**TG 16:0_16:0_19:0**

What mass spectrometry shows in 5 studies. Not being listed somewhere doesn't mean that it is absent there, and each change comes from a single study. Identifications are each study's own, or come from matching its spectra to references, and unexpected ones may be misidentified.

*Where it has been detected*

- blood plasma (Homo sapiens) — 1 study
- skeletal muscle (Mus musculus) — 1 study
- lung (Mus musculus) — 1 study

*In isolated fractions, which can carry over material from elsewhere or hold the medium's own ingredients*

- skeletal muscle, mitochondria (Mus musculus) — 1 study
- blood plasma, lipoprotein fractions (Mus musculus) — 1 study